## Arabidopsis thaliana RH35 (DEAD-box ATP-dependent RNA helicase 35)

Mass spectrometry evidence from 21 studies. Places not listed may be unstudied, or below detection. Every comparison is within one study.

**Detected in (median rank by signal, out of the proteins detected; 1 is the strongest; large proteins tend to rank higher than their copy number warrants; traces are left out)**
leaf; no. 2400 of 3800 (2 studies, 2200 to 2500)
seedling; no. 3300 of 6300 (2 studies, 2700 to 3900)
cultured cells; no. 3000 of 5100 (2 studies, 2000 to 4000)
cell suspension culture; no. 3100 of 4800 (1 study)
seed; no. 4100 of 7800 (1 study)
root; no. 4200 of 6600 (3 studies, 2900 to 4600)
whole plant; no. 6600 of 10000 (1 study)

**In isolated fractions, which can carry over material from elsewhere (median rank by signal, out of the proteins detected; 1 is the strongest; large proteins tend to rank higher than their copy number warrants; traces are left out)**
cultured cells, clathrin-coated vesicles; no. 630 of 3400 (1 study)
inflorescence, nuclei-enriched extract; no. 720 of 3200 (1 study)
leaf, cell wall; no. 640 of 2300 (1 study)

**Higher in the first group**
leaves of 28-day-old Arabidopsis thaliana plants; pNHP1 line vs wild type: 2.2× (n=3)
leaves of 28-day-old Arabidopsis thaliana plants; pNHP2 line vs wild type: 1.8× (n=3)

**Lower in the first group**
Arabidopsis thaliana plants; nitrogen starvation vs control with nitrogen, in atg8 nine-gene mutant: 2.2× (n=4)

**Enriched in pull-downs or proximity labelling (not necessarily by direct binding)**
anti-FLAG pull-downs from flowers of Arabidopsis thaliana; NRPD1-3xFLAG pull-down vs nrpd1-3 mutant without tag: quantified only in NRPD1 WT (n=3)
streptavidin pull-downs from 10-day-old Arabidopsis thaliana seedlings; ACINUS-TurboID vs TurboID-YFP control: 610× (n=3)
streptavidin pull-downs from 10-day-old Arabidopsis thaliana seedlings; PININ-TurboID vs TurboID-YFP control: 9.3× (n=3)
streptavidin pull-downs from 10-day-old Arabidopsis thaliana seedlings; SR45-TurboID vs TurboID-YFP control: 26× (n=3)
anti-HA pull-downs of nuclear extracts from Arabidopsis thaliana seedlings; 3HA-mCherry-FD pull-down vs control pull-down: 5.3× (n=3)
streptavidin pull-downs from biotin-treated Arabidopsis thaliana seedlings expressing TurboID fusions; ACINUS ΔRSB-TurboID pull-down vs YFP-TurboID control: 2.7× (n=3)
streptavidin pull-downs from biotin-treated Arabidopsis thaliana seedlings expressing TurboID fusions; RSB-TurboID pull-down vs YFP-TurboID control: 140× (n=3)
streptavidin pull-downs from biotin-treated Arabidopsis thaliana seedlings expressing TurboID fusions; TGH-TurboID pull-down vs YFP-TurboID control: 4.6× (n=3)